**Proteins in small extracellular vesicles released by cultured mouse brain tissue (1 to 173 of 868)**

Freshly dissected adult mouse brain tissue was kept in culture medium overnight so that cells could shed extracellular vesicles (EVs) without enzymatic digestion of the tissue. Small EVs were then recovered from the medium by sequential centrifugation, filtration, size-exclusion chromatography and a sucrose cushion. The method aims to capture a more physiologically relevant, exosome-enriched vesicle population than digestion-based isolation, which can pull in intracellular vesicles.

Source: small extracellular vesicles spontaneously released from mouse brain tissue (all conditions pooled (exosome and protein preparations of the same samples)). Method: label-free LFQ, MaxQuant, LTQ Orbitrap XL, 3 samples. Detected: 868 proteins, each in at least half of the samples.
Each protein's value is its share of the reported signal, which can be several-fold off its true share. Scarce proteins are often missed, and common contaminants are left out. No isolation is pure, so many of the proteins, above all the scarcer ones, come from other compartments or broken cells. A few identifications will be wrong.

1. Actg1  7.5%, annotated in: cytoplasm and cytoskeleton
2. Tuba1a/Tuba3a  5.6%, annotated in: cytoplasm and cytoskeleton
3. Tubb4b  5.1%, annotated in: cytoplasm and cytoskeleton
4. Hspa8  3.7%, annotated in: cytoplasm and melanosome
5. Gapdh  2.8%, annotated in: cytoplasm and cytosol
6. Tubb2a  2.1%, annotated in: cytoplasm and cytoskeleton
7. Hsp90ab1  1.7%, annotated in: cytoplasm and melanosome
8. Dpysl2  1.6%, annotated in: cytoplasm and cytosol
9. Eef1a2  1.4%, annotated in: endoplasmic reticulum
10. Uba1  1.4%, annotated in: cytoplasm and mitochondrion
11. Tubb3  1.4%, annotated in: cytoplasm and cytoskeleton
12. Cnp  0.97%, annotated in: membrane and melanosome
13. Aldoc  0.89%
14. Tuba4a  0.89%, annotated in: cytoplasm and cytoskeleton
15. Pygb  0.87%
16. Dnm1  0.85%, annotated in: cell membrane and membrane
17. Ncdn  0.79%, annotated in: cytoplasm and cytosol
18. Atp1a2  0.76%, annotated in: membrane and cell membrane
19. Glul  0.69%, annotated in: cytoplasm and cytosol
20. Pura  0.69%, annotated in: nucleus
21. Tuba1b  0.69%, annotated in: cytoplasm and cytoskeleton
22. Eef2  0.66%, annotated in: cytoplasm and nucleus
23. Rpl4  0.66%, annotated in: cytoplasm
24. Rps8  0.62%, annotated in: cytoplasm and membrane
25. Nsf  0.61%, annotated in: cytoplasm
26. Rps3  0.58%, annotated in: cytoplasm and nucleus
27. Eno1  0.56%, annotated in: cytoplasm and cell membrane
28. Crmp1  0.56%
29. Ran  0.51%, annotated in: nucleus and cytoplasm
30. Dync1h1  0.48%, annotated in: cytoplasm and cytoskeleton
31. Rpl6  0.47%, annotated in: cytoplasm and cytosol
32. Rpl7  0.46%, annotated in: cytoplasm
33. Pgk1  0.44%, annotated in: cytoplasm and cytosol
34. Tubb5  0.43%, annotated in: cytoplasm and cytoskeleton
35. Acot7  0.43%, annotated in: cytoplasm and cytosol
36. Rps2  0.41%, annotated in: cytoplasm and nucleus
37. Eef1g  0.41%
38. Rps4x  0.41%, annotated in: cytoplasm and nucleus
39. Ckb  0.4%, annotated in: cytoplasm and cytosol
40. Rplp0  0.4%, annotated in: nucleus and cytoplasm
41. Arf1/Arf3/Arf2  0.4%, annotated in: Golgi and synapse
42. Rpl3  0.38%, annotated in: nucleus and nucleolus
43. Fasn  0.37%, annotated in: cytoplasm and melanosome
44. Rpl13  0.37%, annotated in: cytoplasm
45. Tpi1  0.37%, annotated in: cytoplasm
46. Cct2  0.37%, annotated in: cytoplasm
47. Hnrnpa3  0.35%, annotated in: nucleus
48. Hnrnpk  0.35%, annotated in: cytoplasm and nucleus
49. Rps16  0.35%, annotated in: cytoplasm and nucleus
50. Prkar2b  0.34%, annotated in: cytoplasm and cell membrane
51. Tubb4a  0.34%, annotated in: cytoplasm and cytoskeleton
52. Rps3a  0.34%, annotated in: cytoplasm and nucleus
53. Tcp1  0.34%, annotated in: cytoplasm and cytosol
54. Eef1a1  0.34%, annotated in: cytoplasm and nucleus
55. Rps18  0.33%, annotated in: cytoplasm
56. Cltc  0.32%, annotated in: cytoplasmic vesicle membrane and membrane
57. Ahcyl1  0.3%, annotated in: endoplasmic reticulum and cytoplasm
58. Cct8  0.3%, annotated in: cytoplasm and cytoskeleton
59. Atp6v1a  0.3%, annotated in: cytoplasm and cytosol
60. Rpl10a  0.29%, annotated in: cytoplasm
61. Gstp1/Gstp2  0.29%, annotated in: cytoplasm and mitochondrion
62. Prkacb/Prkaca  0.28%, annotated in: cytoplasm and cell membrane
63. Cct5  0.28%, annotated in: cytoplasm and cytoskeleton
64. Coro1a  0.28%, annotated in: cytoplasm and cytoskeleton
65. Plp1  0.27%, annotated in: cell membrane and myelin membrane
66. Map2k1  0.27%, annotated in: cytoplasm and cytoskeleton
67. Ap2a2  0.26%, annotated in: cell membrane and membrane
68. Rpl8  0.26%, annotated in: cytoplasm
69. Ppp2r1a  0.26%, annotated in: cytoplasm and nucleus
70. Rps6  0.26%, annotated in: cytoplasm and nucleus
71. Cfl1  0.26%, annotated in: nucleus and cytoplasm
72. Cct3  0.26%, annotated in: cytoplasm
73. Ppp2ca  0.26%, annotated in: cytoplasm and nucleus
74. Rpl7a  0.26%, annotated in: cytoplasm
75. Pfkm  0.25%, annotated in: cytoplasm and cell projection
76. Rpl18  0.25%, annotated in: cytoplasm and cytosol
77. Cct4  0.25%, annotated in: cytoplasm and melanosome
78. Rps9  0.25%, annotated in: cytoplasm and nucleus
79. Esd  0.25%, annotated in: cytoplasm and cytoplasmic vesicle
80. Ldhb  0.25%, annotated in: cytoplasm and mitochondrion
81. Vcp  0.25%, annotated in: cytoplasm and cytosol
82. Cct7  0.24%, annotated in: cytoplasm
83. Atp6v1b2  0.24%, annotated in: apical cell membrane and melanosome
84. Slc1a2  0.23%, annotated in: cell membrane
85. Cct6a  0.23%, annotated in: cytoplasm
86. Rpl14  0.22%, annotated in: cytoplasm
87. Cbr1  0.22%, annotated in: cytoplasm
88. Map1a  0.22%, annotated in: cytoplasm and cytoskeleton
89. Dnm1l  0.21%, annotated in: cytoplasm and cytosol
90. Pde1b  0.21%, annotated in: cytoplasm and cytosol
91. Ppp1ca  0.21%, annotated in: cytoplasm and nucleus
92. Gnb1  0.21%
93. Rab7a  0.2%, annotated in: cytoplasmic vesicle and phagosome membrane
94. Pkm  0.2%, annotated in: cytoplasm and nucleus
95. Fscn1  0.2%, annotated in: cytoplasm and cytosol
96. Phyhip  0.2%
97. Syn1  0.2%, annotated in: synapse and Golgi
98. Hspa12a  0.19%, annotated in: cytoplasm and nucleus
99. Ncl  0.19%, annotated in: nucleus and nucleolus
100. Calm3/Calm2/Calm1  0.19%, annotated in: cytoplasm and cytoskeleton
101. Purb  0.19%, annotated in: nucleus
102. Rpl11  0.19%, annotated in: nucleus and nucleolus
103. Ap2b1  0.19%, annotated in: cell membrane and membrane
104. Rpl13a  0.19%, annotated in: cytoplasm
105. Akr1b1  0.18%, annotated in: cytoplasm
106. Hnrnpl  0.18%, annotated in: nucleus and nucleoplasm
107. Pgam1  0.18%
108. Gpm6a  0.18%, annotated in: cell membrane and cell projection
109. Rps14  0.17%, annotated in: cytoplasm and nucleus
110. Rpl18a  0.17%, annotated in: cytoplasm
111. Eif4a1  0.17%, annotated in: cytoplasm and perinuclear region
112. Cyria  0.17%, annotated in: membrane
113. Pcbp2  0.16%, annotated in: nucleus and cytoplasm
114. Hsp90aa1  0.16%, annotated in: nucleus and cytoplasm
115. Rps13  0.16%, annotated in: cytoplasm and nucleus
116. Sars1  0.16%, annotated in: cytoplasm and nucleus
117. Ap2m1  0.16%, annotated in: cell membrane and membrane
118. Phgdh  0.16%
119. Ap2a1  0.16%, annotated in: cell membrane and membrane
120. Fth1  0.16%, annotated in: cytoplasm and cytoplasmic vesicle
121. Hnrnpr  0.16%
122. Rpl12  0.15%, annotated in: cytoplasm
123. Strap  0.15%, annotated in: cytoplasm and nucleus
124. Rab6a  0.15%, annotated in: Golgi and cytoplasmic vesicle
125. Atp1a3  0.15%, annotated in: cell membrane
126. Dynll1  0.15%, annotated in: cytoplasm and cytoskeleton
127. Rpl27  0.15%, annotated in: cytoplasm and cytosol
128. Ppp3ca  0.15%, annotated in: cytoplasm and cell membrane
129. Atp1b1  0.15%, annotated in: cell membrane and apical cell membrane
130. Rpl27a  0.15%, annotated in: cytoplasm
131. Rpl15  0.15%, annotated in: cytoplasm
132. Dbn1  0.14%, annotated in: cytoplasm and cell projection
133. Hnrnpd  0.14%, annotated in: nucleus and cytoplasm
134. Camkv  0.14%, annotated in: cell membrane and cytoplasmic vesicle membrane
135. Synj1  0.14%, annotated in: cytoplasm and perinuclear region
136. Hnrnpu  0.14%, annotated in: nucleus and chromosome
137. Rps5  0.14%, annotated in: cytoplasm and nucleus
138. Aars1  0.14%, annotated in: cytoplasm and nucleus
139. Ppia  0.13%, annotated in: cytoplasm and secreted
140. Vars1  0.13%
141. Rpl10/Rpl10l  0.13%, annotated in: cytoplasm
142. Actr1b  0.13%, annotated in: cytoplasm and cytoskeleton
143. Pfkp  0.13%, annotated in: cytoplasm
144. Rps27  0.13%, annotated in: cytoplasm and nucleus
145. Rpl23a  0.13%, annotated in: cytoplasm and nucleus
146. Rpl21  0.13%, annotated in: cytoplasm and cytosol
147. Dstn  0.13%
148. Rps11  0.13%, annotated in: cytoplasm and nucleus
149. Hspa4l  0.13%, annotated in: cytoplasm and nucleus
150. Qdpr  0.13%
151. Rab14  0.13%, annotated in: recycling endosome and early endosome membrane
152. Rpl24  0.13%, annotated in: cytoplasm
153. Tnr  0.12%, annotated in: secreted and extracellular space
154. Rpl32  0.12%, annotated in: cytoplasm
155. Ola1  0.12%, annotated in: cytoplasm and nucleus
156. Stxbp1  0.12%, annotated in: cytoplasm and cytosol
157. Sptan1  0.12%, annotated in: cytoplasm and cytoskeleton
158. Camk2b  0.12%, annotated in: cytoplasm and cytoskeleton
159. Igsf8  0.11%, annotated in: cell membrane
160. Gnao1  0.11%, annotated in: cell membrane and membrane
161. Tspan2  0.11%, annotated in: membrane
162. Ddx5  0.11%, annotated in: nucleus and nucleolus
163. Mapk1  0.11%, annotated in: cytoplasm and cytoskeleton
164. Phyhipl  0.11%
165. Nars1  0.11%, annotated in: cytoplasm
166. Prmt1  0.11%, annotated in: nucleus and nucleoplasm
167. Rps26  0.11%, annotated in: cytoplasm and cytosol
168. Acly  0.1%, annotated in: cytoplasm and cytosol
169. Eif3a  0.1%, annotated in: cytoplasm and cytoskeleton
170. Syt1  0.1%, annotated in: cytoplasmic vesicle and secretory vesicle membrane
171. Rps15a  0.1%, annotated in: cytoplasm and nucleus
172. Rab3a  0.1%, annotated in: cytoplasm and cytosol
173. Tkt  0.1%

Cytoskeletal proteins (actin and several tubulins), chaperones such as Hspa8 and Hsp90ab1, and the glycolytic enzyme Gapdh lead the list, a pattern common in EV proteomes. Both neuronal proteins (Tubb3, Dnm1, Dpysl2) and glial ones (Cnp from oligodendrocytes; Glul, Aldoc and Atp1a2 from astrocytes) are prominent, so the vesicles come from mixed brain cell types. The many ribosomal proteins and hnRNPs may partly reflect cytosolic material from damaged cells carried into the preparation.